**Human P301L tau AAV versus empty vector in mouse brain microglia without prior alcohol**

Male and female C57BL/6 mice without alcohol exposure were injected with an AAV carrying mutant human P301L tau or with an empty vector. Microglia were isolated by fluorescence-activated cell sorting about three months later and compared by label-free proteomics. P301L tau forms aggregates and is widely used to model tauopathy.

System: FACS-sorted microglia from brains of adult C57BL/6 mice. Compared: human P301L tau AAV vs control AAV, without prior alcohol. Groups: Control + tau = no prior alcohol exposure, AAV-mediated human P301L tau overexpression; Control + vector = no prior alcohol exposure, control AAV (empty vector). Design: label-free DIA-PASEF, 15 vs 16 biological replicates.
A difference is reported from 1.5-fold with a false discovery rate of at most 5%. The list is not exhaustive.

Of 5302 proteins tested, 35 were higher and 1 lower in “Control + tau” than in “Control + vector”.

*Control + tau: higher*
  Cd74 [P04441]  11×, 15/15 agree, q=8e-06
  H2-Aa [P14434]  6.3×, 15/15 agree, q=0.007
  Zbp1 [Q9QY24]  5.3×, 15/15 agree, q=5e-06
  Ifi211 [P0DOV1]  4.2×, 15/15 agree, q=9e-08
  Ifi204 [P0DOV2]  3.5×, 15/15 agree, q=1e-06
  H2-Ab1 [P14483]  3.4×, 15/15 agree, q=0.03
  Ifit3 [Q64345]  3.1×, 15/15 agree, q=1e-05
  Gbp2 [Q9Z0E6]  3×, 15/15 agree, q=2e-06
  Stat1 [P42225]  2.9×, 15/15 agree, q=8e-06
  Isg15 [Q64339]  2.7×, 14/15 agree, q=8e-06
  H2-K1 [P01901]  2.6×, 15/15 agree, q=7e-07
  Cmpk2 [Q3U5Q7]  2.4×, 15/15 agree, q=2e-05
  Cd22 [P35329]  2.4×, 9/9 agree, q=0.03
  Tapbp [Q9R233]  2.4×, 15/15 agree, q=1e-06
  Lgals3 [P16110]  2.4×, 15/15 agree, q=6e-05
  Ifit2 [Q64112]  2.3×, 15/15 agree, q=0.03
  H2-D1 [P01899]  2.3×, 15/15 agree, q=5e-06
  Stat2 [Q9WVL2]  2.2×, 14/14 agree, q=0.005
  Tap1 [P21958]  2.2×, 15/15 agree, q=2e-06
  Sp100 [O35892]  2.2×, 15/15 agree, q=1e-06
  Tap2 [P36371]  2.1×, 15/15 agree, q=4e-06
  Pyhin1 [Q8BV49]  2×, 15/15 agree, q=2e-06
  Fth1 [P09528]  2×, 15/15 agree, q=0.04
  Ftl1 [P29391]  2×, 14/15 agree, q=0.0001
  Lgals3bp [Q07797]  1.9×, 15/15 agree, q=0.0002
  Bst2 [Q8R2Q8]  1.9×, 13/15 agree, q=0.009
  B2m [P01887]  1.9×, 15/15 agree, q=3e-05
  Isg20 [Q9JL16]  1.7×, 15/15 agree, q=0.003
  Pml [Q60953]  1.7×, 15/15 agree, q=0.0001
  Ighg1 [P01868]  1.6×, 15/15 agree, q=0.03
  Tapbpl [Q8VD31]  1.6×, 15/15 agree, q=0.03
  Rnf213 [E9Q555]  1.6×, 15/15 agree, q=0.0006
  Gbp5 [Q8CFB4]  1.6×, 15/15 agree, q=0.0004
  Ifih1 [Q8R5F7]  1.5×, 15/15 agree, q=0.0008
  F8a1 [Q00558]  1.5×, 12/12 agree, q=0.0005

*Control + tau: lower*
  Psmb6 [Q60692]  1.5×, 15/15 agree, q=0.0006

The response is almost entirely one-sided, and most rises fall into two sets: MHC class II antigen presentation (the invariant chain CD74 and the H-2A alpha and beta chains) and type I interferon signalling (STAT1, STAT2, ISG15, IFIT proteins, Z-DNA-binding protein 1 and the class I loading machinery TAP1, TAP2 and tapasin). Ferritin heavy and light chains and galectin-3 also rise, as is typical of reactive, phagocytic microglia. Some MHC class II signal may come from a small number of border-associated macrophages within the sorted population. Replicates are repeat measurements from 7 to 8 mice per group, so they are not all independent animals.